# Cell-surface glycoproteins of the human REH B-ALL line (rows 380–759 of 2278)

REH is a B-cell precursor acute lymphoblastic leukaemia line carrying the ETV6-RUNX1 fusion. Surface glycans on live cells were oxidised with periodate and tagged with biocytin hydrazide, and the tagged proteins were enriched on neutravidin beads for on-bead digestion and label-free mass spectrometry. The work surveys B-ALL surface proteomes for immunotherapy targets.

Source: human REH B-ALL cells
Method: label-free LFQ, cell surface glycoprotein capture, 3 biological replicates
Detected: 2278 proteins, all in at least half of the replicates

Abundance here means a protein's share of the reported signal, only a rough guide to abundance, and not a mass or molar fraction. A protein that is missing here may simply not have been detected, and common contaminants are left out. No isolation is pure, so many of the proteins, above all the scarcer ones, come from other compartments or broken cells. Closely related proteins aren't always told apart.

| gene | share (%) | seen in | known location |
| --- | --- | --- | --- |
| PLXNC1 | 0.027 | 3/3 | membrane |
| MDH2 | 0.027 | 3/3 | mitochondrion |
| ADCY9 | 0.027 | 3/3 | cell membrane |
| ATP2A2 | 0.027 | 3/3 | endoplasmic reticulum and sarcoplasmic reticulum membrane |
| SLC12A6 | 0.027 | 3/3 | cell membrane and basolateral cell membrane |
| ARF5 | 0.027 | 3/3 | Golgi and cytoplasm |
| RTN4RL2 | 0.027 | 3/3 | cell membrane and membrane raft |
| RBM25 | 0.027 | 3/3 | nucleus and cytoplasm |
| TRPM7 | 0.027 | 3/3 | cell membrane and cytoplasmic vesicle membrane |
| RPL12 | 0.027 | 3/3 | cytoplasm |
| COPG1 | 0.027 | 3/3 | cytoplasm and Golgi |
| SLC2A5 | 0.027 | 3/3 | apical cell membrane and cell membrane |
| GALNT2 | 0.026 | 3/3 | Golgi and secreted |
| BMPR2 | 0.026 | 3/3 | cell membrane |
| RPL5 | 0.026 | 3/3 | cytoplasm and nucleus |
| DLAT | 0.026 | 3/3 | mitochondrion |
| CSE1L | 0.026 | 3/3 | cytoplasm and nucleus |
| DARS1 | 0.026 | 3/3 | cytoplasm and cytosol |
| SMC3 | 0.026 | 3/3 | nucleus and chromosome |
| NUP205 | 0.026 | 3/3 | nucleus and nuclear pore complex |
| DDOST | 0.026 | 3/3 | endoplasmic reticulum |
| MRC2 | 0.026 | 3/3 | membrane |
| SMC1A | 0.026 | 3/3 | nucleus and chromosome |
| NPR1 | 0.026 | 3/3 | membrane |
| SHMT2 | 0.025 | 3/3 | mitochondrion and cytoplasm |
| RBBP4 | 0.025 | 3/3 | nucleus and chromosome |
| EIF4A1 | 0.025 | 3/3 | cytoplasm and perinuclear region |
| RPS12 | 0.025 | 3/3 | cytoplasm and nucleus |
| RPS4X | 0.025 | 3/3 | cytoplasm and nucleus |
| ILF2 | 0.025 | 3/3 | nucleus and nucleolus |
| PPP1CA | 0.025 | 3/3 | cytoplasm and nucleus |
| NOTCH2 | 0.025 | 3/3 | cell membrane and nucleus |
| PCBP1 | 0.025 | 3/3 | nucleus and cytoplasm |
| EMP3 | 0.025 | 3/3 | membrane |
| GCN1 | 0.025 | 3/3 | cytoplasm |
| HNRNPD | 0.025 | 3/3 | nucleus and cytoplasm |
| TM9SF3 | 0.025 | 3/3 | membrane |
| IQGAP1 | 0.024 | 3/3 | cell membrane and nucleus |
| NTRK1 | 0.024 | 3/3 | cell membrane and early endosome membrane |
| COX4I1 | 0.024 | 3/3 | mitochondrion |
| GLG1 | 0.024 | 3/3 | Golgi and cytoplasm |
| HNRNPR | 0.024 | 3/3 | nucleus and microsome |
| PCDHGA11 | 0.024 | 3/3 | cell membrane |
| CYFIP2 | 0.024 | 3/3 | cytoplasm and nucleus |
| NRP1 | 0.024 | 3/3 | secreted and mitochondrion |
| HADHA | 0.024 | 3/3 | mitochondrion |
| SEMA4B | 0.024 | 3/3 | membrane |
| TMEM237 | 0.024 | 3/3 | membrane and cell projection |
| NDUFS1 | 0.024 | 3/3 | mitochondrion |
| ITGB2 | 0.024 | 3/3 | cell membrane and membrane raft |
| DIAPH1 | 0.023 | 3/3 | cell membrane and cell projection |
| ERAP1 | 0.023 | 3/3 | endoplasmic reticulum |
| SMC2 | 0.023 | 3/3 | nucleus and cytoplasm |
| SELL | 0.023 | 3/3 | cell membrane |
| PRPF40A | 0.023 | 3/3 | nucleus |
| COX5A | 0.023 | 3/3 | mitochondrion |
| NONO | 0.023 | 3/3 | nucleus and nucleolus |
| SYPL1 | 0.022 | 3/3 | cytoplasmic vesicle membrane and melanosome |
| SLC52A2 | 0.022 | 3/3 | cell membrane |
| GTF2I | 0.022 | 3/3 | cytoplasm and nucleus |
| NOMO2/NOMO3 | 0.022 | 3/3 | endoplasmic reticulum |
| RBM39 | 0.022 | 3/3 | nucleus |
| HNRNPUL2 | 0.022 | 3/3 | nucleus |
| SMC4 | 0.022 | 3/3 | nucleus and cytoplasm |
| CAPN1 | 0.022 | 3/3 | cytoplasm and cell membrane |
| CD72 | 0.022 | 3/3 | membrane |
| PGK1 | 0.022 | 3/3 | cytoplasm and cytosol |
| CCT2 | 0.022 | 3/3 | cytoplasm |
| ILF3 | 0.022 | 3/3 | nucleus and nucleolus |
| DNAJB11 | 0.022 | 3/3 | endoplasmic reticulum |
| PTPRD | 0.021 | 3/3 | membrane |
| CCT8 | 0.021 | 3/3 | cytoplasm and cytoskeleton |
| RPL14 | 0.021 | 3/3 | cytoplasm |
| TOP1 | 0.021 | 3/3 | nucleus and nucleolus |
| RCC2 | 0.021 | 3/3 | nucleus and nucleolus |
| NAMPT | 0.021 | 3/3 | nucleus and cytoplasm |
| RAB1B | 0.021 | 3/3 | cytoplasm and membrane |
| STOML2 | 0.021 | 3/3 | cell membrane and mitochondrion |
| TPR | 0.021 | 3/3 | nucleus and nuclear pore complex |
| ITGB7 | 0.021 | 3/3 | cell membrane |
| ICOSLG | 0.021 | 3/3 | cell membrane |
| VCP | 0.021 | 3/3 | cytoplasm and cytosol |
| PLXNB1 | 0.021 | 3/3 | cell membrane and secreted |
| CELSR2 | 0.021 | 3/3 | cell membrane |
| RPS7 | 0.021 | 3/3 | cytoplasm and cytoskeleton |
| ABCE1 | 0.021 | 3/3 | cytoplasm and mitochondrion |
| FARSA | 0.021 | 3/3 | cytoplasm |
| PDCD6IP | 0.02 | 3/3 | cytoplasm and cytosol |
| RGMA | 0.02 | 3/3 | cell membrane |
| HSPE1 | 0.02 | 3/3 | mitochondrion |
| RPL38 | 0.02 | 3/3 | cytoplasm |
| LRP6 | 0.02 | 3/3 | cell membrane and endoplasmic reticulum |
| DOCK2 | 0.02 | 3/3 | endomembrane system and cytoplasm |
| LARS1 | 0.02 | 3/3 | cytoplasm |
| LRRC59 | 0.02 | 3/3 | microsome membrane and endoplasmic reticulum |
| NCKAP1L | 0.02 | 3/3 | cell membrane and cytoplasm |
| SLC25A11 | 0.02 | 3/3 | mitochondrion |
| SRRM1 | 0.02 | 3/3 | nucleus |
| LRFN2 | 0.02 | 3/3 | membrane and synapse |
| RARS1 | 0.02 | 3/3 | cytoplasm and cytosol |
| NUP93 | 0.02 | 3/3 | nucleus and nuclear pore complex |
| MSN | 0.02 | 3/3 | cell membrane and cytoplasm |
| CCT4 | 0.019 | 3/3 | cytoplasm and melanosome |
| LCP1 | 0.019 | 3/3 | cytoplasm and cytoskeleton |
| VARS1 | 0.019 | 3/3 |  |
| SRRM2 | 0.019 | 3/3 | nucleus |
| IL10RB | 0.019 | 3/3 | membrane |
| CD40 | 0.019 | 3/3 | cell membrane and secreted |
| MELTF | 0.019 | 3/3 | cell membrane |
| RANBP2 | 0.019 | 3/3 | nucleus and nuclear pore complex |
| SLC25A12 | 0.019 | 3/3 | mitochondrion |
| PFN1 | 0.019 | 3/3 | cytoplasm and cytoskeleton |
| NOC3L | 0.019 | 3/3 | nucleus and nucleolus |
| MARS1 | 0.019 | 3/3 | cytoplasm and cytosol |
| EIF3A | 0.019 | 3/3 | cytoplasm |
| ADCY3 | 0.019 | 3/3 | cell membrane and cytoplasm |
| TMPO | 0.019 | 3/3 | nucleus and chromosome |
| CCAR2 | 0.019 | 3/3 | nucleus and cytoplasm |
| CYBA | 0.019 | 3/3 | cell membrane |
| CTBP1 | 0.019 | 3/3 | cytoplasm and nucleus |
| PDCD11 | 0.019 | 3/3 | nucleus and nucleolus |
| PCNA | 0.019 | 3/3 | nucleus |
| NUCB2 | 0.018 | 3/3 | Golgi and membrane |
| FLNA | 0.018 | 3/3 | cytoplasm and cell cortex |
| RRP1B | 0.018 | 3/3 | nucleus and nucleolus |
| ACAA2 | 0.018 | 3/3 | mitochondrion |
| PTPRJ | 0.018 | 3/3 | cell membrane and cell projection |
| JAK1 | 0.018 | 3/3 | endomembrane system |
| DDX3X/DDX3Y | 0.018 | 3/3 | cell membrane and nucleus |
| EZH1 | 0.018 | 2/3 | nucleus |
| RPL34 | 0.018 | 3/3 | cytoplasm and cytosol |
| LUC7L2 | 0.018 | 3/3 | nucleus and nucleoplasm |
| FMNL1 | 0.018 | 3/3 | cytoplasm and cell membrane |
| IPO5 | 0.018 | 3/3 | cytoplasm and nucleus |
| RPS5 | 0.018 | 3/3 | cytoplasm and nucleus |
| HMGB1 | 0.018 | 3/3 | nucleus and chromosome |
| ATP1B1 | 0.018 | 3/3 | cell membrane and apical cell membrane |
| SCARB2 | 0.018 | 3/3 | lysosome |
| CCT6A | 0.017 | 3/3 | cytoplasm |
| ATP11A | 0.017 | 3/3 | cell membrane and early endosome |
| DYNLL1 | 0.017 | 3/3 | cytoplasm and cytoskeleton |
| PDS5B | 0.017 | 3/3 | nucleus |
| MCM3 | 0.017 | 3/3 | nucleus and chromosome |
| SMARCA4 | 0.017 | 3/3 | nucleus |
| IFNGR1 | 0.017 | 3/3 | cell membrane |
| UBA1 | 0.017 | 3/3 | cytoplasm and mitochondrion |
| PTPN6 | 0.017 | 3/3 | cytoplasm and nucleus |
| NDUFA9 | 0.017 | 3/3 | mitochondrion |
| RPS13 | 0.017 | 3/3 | cytoplasm and nucleus |
| TUBA1A | 0.017 | 3/3 | cytoplasm and cytoskeleton |
| ESYT2 | 0.017 | 3/3 | cell membrane and endoplasmic reticulum |
| HADHB | 0.017 | 3/3 | mitochondrion and endoplasmic reticulum |
| HCFC1 | 0.017 | 3/3 | cytoplasm and nucleus |
| THRAP3 | 0.017 | 3/3 | nucleus and nucleoplasm |
| TUBA1C | 0.017 | 3/3 | cytoplasm and cytoskeleton |
| CNNM2 | 0.017 | 3/3 | cell membrane |
| SF3B3 | 0.017 | 3/3 | nucleus |
| IFI16 | 0.017 | 3/3 | nucleus and cytoplasm |
| EPB41L2 | 0.017 | 3/3 | cytoplasm and cytoskeleton |
| ADCY6 | 0.017 | 3/3 | cell membrane and cell projection |
| HNRNPUL1 | 0.017 | 3/3 | nucleus |
| PRDX3 | 0.016 | 3/3 | mitochondrion and cytoplasm |
| PDS5A | 0.016 | 3/3 | nucleus |
| PHF6 | 0.016 | 3/3 | nucleus and nucleolus |
| VDAC3 | 0.016 | 3/3 | mitochondrion and membrane |
| SON | 0.016 | 3/3 | nucleus |
| HNRNPA0 | 0.016 | 3/3 | nucleus |
| DSC2 | 0.016 | 3/3 | cell membrane and cell junction |
| SNRPD1 | 0.016 | 3/3 | cytoplasm and cytosol |
| RPL9 | 0.016 | 3/3 | cytoplasm |
| YWHAG | 0.016 | 3/3 | cytoplasm and cytosol |
| ERAP2 | 0.016 | 3/3 | endoplasmic reticulum |
| RPS18 | 0.016 | 3/3 | cytoplasm |
| MCM2 | 0.016 | 3/3 | nucleus and chromosome |
| MSH2 | 0.016 | 3/3 | nucleus and chromosome |
| FAS | 0.016 | 3/3 | cell membrane and membrane raft |
| MSH6 | 0.016 | 3/3 | nucleus and chromosome |
| NCAPD2 | 0.016 | 3/3 | nucleus and cytoplasm |
| RPL30 | 0.016 | 3/3 | cytoplasm |
| GNAI3 | 0.016 | 3/3 | cytoplasm and cell membrane |
| PCBP2 | 0.016 | 3/3 | nucleus and cytoplasm |
| ORAI1 | 0.016 | 3/3 | cell membrane and basolateral cell membrane |
| UQCRC1 | 0.016 | 3/3 | mitochondrion |
| TLN1 | 0.015 | 3/3 | cell projection and ruffle membrane |
| IKZF1 | 0.015 | 3/3 | nucleus and cytoplasm |
| C1QBP | 0.015 | 3/3 | mitochondrion and nucleus |
| NNT | 0.015 | 3/3 | mitochondrion |
| SND1 | 0.015 | 3/3 | cytoplasm and nucleus |
| YWHAZ | 0.015 | 3/3 | cytoplasm and melanosome |
| PDIA6 | 0.015 | 3/3 | endoplasmic reticulum and cell membrane |
| RAP1A | 0.015 | 3/3 | cell membrane and cytoplasm |
| CTPS1 | 0.015 | 3/3 | cytoplasm and cytosol |
| RAB7A | 0.015 | 3/3 | cytoplasmic vesicle and phagosome membrane |
| SNRPD3 | 0.015 | 3/3 | cytoplasm and cytosol |
| PTBP1 | 0.015 | 3/3 | nucleus |
| NSUN2 | 0.015 | 3/3 | nucleus and nucleolus |
| PRPF6 | 0.015 | 3/3 | nucleus and nucleoplasm |
| KIF16B | 0.015 | 3/3 | cytoplasm and cytoskeleton |
| DLST | 0.015 | 3/3 | mitochondrion and nucleus |
| ADAM22 | 0.015 | 3/3 | cell membrane and cell projection |
| HSD17B12 | 0.015 | 3/3 | endoplasmic reticulum |
| SDC1 | 0.015 | 3/3 | membrane and secreted |
| SDHA | 0.015 | 3/3 | mitochondrion |
| IFNAR1 | 0.015 | 3/3 | cell membrane and late endosome |
| TMED7 | 0.015 | 3/3 | endoplasmic reticulum and Golgi |
| RUVBL1 | 0.014 | 3/3 | nucleus and nucleoplasm |
| LILRB1 | 0.014 | 3/3 | cell membrane and secreted |
| RAD21 | 0.014 | 3/3 | nucleus and chromosome |
| CCT5 | 0.014 | 3/3 | cytoplasm and cytoskeleton |
| EIF3B | 0.014 | 3/3 | cytoplasm and stress granule |
| H1-5 | 0.014 | 3/3 | nucleus and chromosome |
| RELL1 | 0.014 | 3/3 | cell membrane |
| ANXA2/ANXA2P2 | 0.014 | 3/3 | secreted and extracellular space |
| RFC5 | 0.014 | 3/3 | nucleus |
| VPS13C | 0.014 | 3/3 | mitochondrion and lipid droplet |
| PRMT1 | 0.014 | 3/3 | nucleus and nucleoplasm |
| YWHAE | 0.014 | 3/3 | nucleus and cytoplasm |
| PPP2R1A | 0.014 | 3/3 | cytoplasm and nucleus |
| SLC25A1 | 0.014 | 3/3 | mitochondrion |
| FAM171A1 | 0.014 | 3/3 | cell membrane |
| TUBB4A | 0.014 | 3/3 | cytoplasm and cytoskeleton |
| DDX54 | 0.014 | 3/3 | nucleus and nucleolus |
| FADS2 | 0.014 | 3/3 | endoplasmic reticulum |
| RFC1 | 0.014 | 3/3 | nucleus |
| C2CD5 | 0.014 | 3/3 | cytoplasmic vesicle membrane and cytoplasm |
| UPF1 | 0.014 | 3/3 | cytoplasm and p-body |
| PLAUR | 0.014 | 3/3 | cell membrane and cell projection |
| LRRC8B | 0.014 | 3/3 | cell membrane and endoplasmic reticulum |
| TSPAN13 | 0.013 | 3/3 | membrane |
| GOT2 | 0.013 | 3/3 | mitochondrion and cell membrane |
| RRP12 | 0.013 | 3/3 | nucleus and nucleolus |
| ULBP3 | 0.013 | 3/3 | cell membrane |
| SEH1L | 0.013 | 2/3 | chromosome and centromere |
| RPL7L1 | 0.013 | 3/3 |  |
| TGFBR2 | 0.013 | 3/3 | cell membrane and membrane raft |
| RUVBL2 | 0.013 | 3/3 | nucleus and nucleoplasm |
| PTPRCAP | 0.013 | 3/3 | membrane |
| MTCH2 | 0.013 | 3/3 | mitochondrion |
| GNL3 | 0.013 | 3/3 | nucleus and nucleolus |
| AHCTF1 | 0.013 | 3/3 | cytoplasm and nucleus |
| TSPAN15 | 0.013 | 3/3 | cell membrane and late endosome membrane |
| MYADM | 0.013 | 3/3 | membrane |
| NCAPH | 0.013 | 3/3 | nucleus and cytoplasm |
| RAC1 | 0.013 | 3/3 | cell membrane and melanosome |
| OPA1 | 0.013 | 3/3 | mitochondrion |
| SLC7A2 | 0.013 | 3/3 | cell membrane |
| FLII | 0.013 | 3/3 | nucleus and cytoplasm |
| SLC26A6 | 0.013 | 3/3 | cell membrane and apical cell membrane |
| LGALS1 | 0.012 | 3/3 | secreted and extracellular space |
| SEC61A1 | 0.012 | 3/3 | endoplasmic reticulum |
| NDUFS3 | 0.012 | 3/3 | mitochondrion |
| MTA2 | 0.012 | 3/3 | nucleus |
| NGFR | 0.012 | 3/3 | cell membrane and cytoplasm |
| HSD17B10 | 0.012 | 3/3 | mitochondrion |
| MTHFD1 | 0.012 | 3/3 | cytoplasm |
| ADNP | 0.012 | 3/3 | nucleus and chromosome |
| SRSF11 | 0.012 | 3/3 | nucleus |
| ABCF2 | 0.012 | 3/3 |  |
| NPEPPS | 0.012 | 3/3 | cytoplasm and cytosol |
| TMED10 | 0.012 | 3/3 | endoplasmic reticulum and Golgi |
| FCGR2A | 0.012 | 3/3 | cell membrane |
| GPC2 | 0.012 | 3/3 | cell membrane and secreted |
| AFG3L2 | 0.012 | 3/3 | mitochondrion |
| ESYT1 | 0.012 | 3/3 | endoplasmic reticulum and cell membrane |
| ZC3HAV1 | 0.012 | 3/3 | cytoplasm and nucleus |
| SRSF3 | 0.012 | 3/3 | nucleus and cytoplasm |
| NOP2 | 0.012 | 3/3 | nucleus and nucleolus |
| RPL36AL | 0.012 | 3/3 | cytoplasm |
| BTN3A1 | 0.012 | 3/3 | cell membrane |
| TMEM33 | 0.012 | 3/3 | endoplasmic reticulum and melanosome |
| PSMC5 | 0.012 | 3/3 | cytoplasm and nucleus |
| PUF60 | 0.012 | 3/3 | nucleus |
| KARS1 | 0.012 | 3/3 | cytoplasm and cytosol |
| ERLIN2 | 0.012 | 3/3 | endoplasmic reticulum |
| RBM14 | 0.012 | 3/3 | nucleus and nucleolus |
| PES1 | 0.012 | 3/3 | nucleus and nucleolus |
| ALDOA | 0.012 | 3/3 | cytoplasm and myofibril |
| NUP133 | 0.012 | 3/3 | nucleus and nuclear pore complex |
| SERINC5 | 0.012 | 3/3 | cell membrane and cytoplasm |
| LDHB | 0.012 | 3/3 | cytoplasm and mitochondrion |
| GNL2 | 0.012 | 3/3 | nucleus and nucleolus |
| SNRNP70 | 0.011 | 3/3 | nucleus and nucleoplasm |
| ECE1 | 0.011 | 3/3 | cell membrane |
| LAMP2 | 0.011 | 3/3 | lysosome and endosome membrane |
| FIBP | 0.011 | 3/3 | nucleus and endomembrane system |
| ULBP2/RAET1L/RAET1G | 0.011 | 3/3 | cell membrane and endoplasmic reticulum |
| CCT7 | 0.011 | 3/3 | cytoplasm |
| CD63 | 0.011 | 3/3 | cell membrane and lysosome |
| SEMA4C | 0.011 | 3/3 | postsynaptic density membrane and cytoplasmic vesicle |
| NUP107 | 0.011 | 3/3 | nucleus and nuclear pore complex |
| PSMD2 | 0.011 | 3/3 |  |
| PSMD3 | 0.011 | 3/3 |  |
| RPS17 | 0.011 | 3/3 | cytoplasm and nucleus |
| DNM2 | 0.011 | 3/3 | cytoplasm and cytoskeleton |
| SNAP23 | 0.011 | 3/3 | cell membrane and synapse |
| U2SURP | 0.011 | 3/3 | nucleus |
| ACTN4 | 0.011 | 3/3 | nucleus and cytoplasm |
| CYC1 | 0.011 | 3/3 | mitochondrion |
| SIRPA | 0.011 | 3/3 | membrane |
| SRSF7 | 0.011 | 3/3 | nucleus and cytoplasm |
| BUB3 | 0.011 | 3/3 | nucleus and chromosome |
| VAV1 | 0.011 | 3/3 |  |
| PELP1 | 0.011 | 3/3 | nucleus and nucleolus |
| ATP5MG | 0.011 | 3/3 | mitochondrion |
| GNA13 | 0.011 | 3/3 | cell membrane and melanosome |
| FLOT1 | 0.011 | 3/3 | cell membrane and endosome |
| UBASH3B | 0.011 | 3/3 | cytoplasm and nucleus |
| SNRPB/SNRPN | 0.011 | 3/3 | cytoplasm and cytosol |
| SLC25A10 | 0.011 | 3/3 | mitochondrion |
| FN1 | 0.011 | 3/3 | secreted and extracellular space |
| SLC2A3 | 0.011 | 3/3 | cell membrane and perikaryon |
| MYO1B | 0.011 | 3/3 |  |
| U2AF1 | 0.011 | 3/3 | nucleus |
| ERGIC1 | 0.01 | 3/3 | endoplasmic reticulum and Golgi |
| NT5E | 0.01 | 3/3 | cell membrane |
| CAPZA1 | 0.01 | 3/3 | cytoplasm and cytoskeleton |
| RAB14 | 0.01 | 3/3 | recycling endosome and early endosome membrane |
| LMAN1 | 0.01 | 3/3 | endoplasmic reticulum and Golgi |
| PNN | 0.01 | 3/3 | nucleus and cell junction |
| IPO7 | 0.01 | 3/3 | cytoplasm and nucleus |
| PUM3 | 0.01 | 3/3 | nucleus and nucleolus |
| SRP68 | 0.01 | 3/3 | cytoplasm and nucleus |
| GAS1 | 0.01 | 3/3 | cell membrane |
| SERINC3 | 0.01 | 3/3 | cell membrane and Golgi |
| EEF1D | 0.01 | 3/3 | nucleus |
| RHOG | 0.01 | 3/3 | cell membrane |
| ADCY7 | 0.01 | 3/3 | membrane |
| CD84 | 0.01 | 3/3 | cell membrane |
| RPL6 | 0.01 | 3/3 | cytoplasm and cytosol |
| CACHD1 | 0.01 | 3/3 | membrane |
| FTSJ3 | 0.01 | 3/3 | nucleus and nucleolus |
| MERTK | 0.0099 | 3/3 | cell membrane |
| DNTT | 0.0099 | 3/3 | nucleus |
| NAP1L1 | 0.0099 | 3/3 | nucleus and melanosome |
| MGRN1 | 0.0099 | 3/3 | early endosome and cytoplasm |
| AIMP2 | 0.0099 | 3/3 | cytoplasm and cytosol |
| NCLN | 0.0099 | 3/3 | endoplasmic reticulum |
| DNAJA1 | 0.0099 | 3/3 | membrane and cytoplasm |
| PODXL | 0.0098 | 3/3 | apical cell membrane and cell projection |
| ZNF813 | 0.0097 | 3/3 | nucleus |
| HSPH1 | 0.0097 | 3/3 | cytoplasm |
| SSR1 | 0.0096 | 3/3 | endoplasmic reticulum |
| NCAM2 | 0.0096 | 3/3 | cell membrane |
| INPP5D | 0.0096 | 3/3 | cytoplasm and cell membrane |
| PSMC2 | 0.0095 | 3/3 | cytoplasm |
| RPL35A | 0.0095 | 3/3 | cytoplasm |
| SMARCC1 | 0.0094 | 3/3 | nucleus and cytoplasm |
| PACC1 | 0.0094 | 3/3 | cell membrane |
| ZNF326 | 0.0094 | 3/3 | nucleus |
| STOM | 0.0094 | 3/3 | cell membrane and cytoplasm |
| TYK2 | 0.0094 | 3/3 |  |
| CNP | 0.0094 | 3/3 | membrane and melanosome |
| EPHA7 | 0.0093 | 3/3 | cell membrane |
| ITGAM | 0.0093 | 3/3 | cell membrane and membrane raft |
| TCOF1 | 0.0092 | 3/3 | nucleus and nucleolus |
| CD48 | 0.0092 | 3/3 | cell membrane and membrane raft |
| EIF3D | 0.0092 | 3/3 | cytoplasm |
| RTCB | 0.0092 | 3/3 | nucleus and cytoplasm |
| NME1 | 0.0092 | 3/3 | cytoplasm and nucleus |
| DDX46 | 0.0092 | 3/3 | nucleus and cajal body |
| SERPINH1 | 0.0091 | 3/3 | endoplasmic reticulum |
| CNOT1 | 0.0091 | 3/3 | cytoplasm and p-body |
| NIPSNAP1 | 0.0091 | 3/3 | mitochondrion |
| CKAP4 | 0.0091 | 3/3 | endoplasmic reticulum and cell membrane |
| PLXNA3 | 0.0091 | 3/3 | cell membrane |
| OGDH | 0.0091 | 3/3 | mitochondrion and nucleus |
| LDHA | 0.0091 | 3/3 | cytoplasm |
| HLA-F | 0.0091 | 3/3 | cell membrane and early endosome membrane |
| F2R | 0.0091 | 3/3 | cell membrane |
| SDCBP | 0.009 | 3/3 | cell junction and focal adhesion |
| SEPTIN9 | 0.009 | 3/3 | cytoplasm and cytoskeleton |
| XPOT | 0.009 | 3/3 | nucleus and cytoplasm |
| SFXN1 | 0.0089 | 3/3 | mitochondrion |
| TPM4 | 0.0089 | 3/3 | cytoplasm and cytoskeleton |
| MYORG | 0.0089 | 3/3 | nucleus and endoplasmic reticulum |
| CEBPZ | 0.0089 | 3/3 | nucleus |
| DPYSL2 | 0.0089 | 3/3 | cytoplasm and cytosol |
| EIF5A/EIF5A2/EIF5AL1 | 0.0089 | 3/3 | cytoplasm and nucleus |
| ACAT1 | 0.0088 | 3/3 | mitochondrion |
| GART | 0.0088 | 3/3 |  |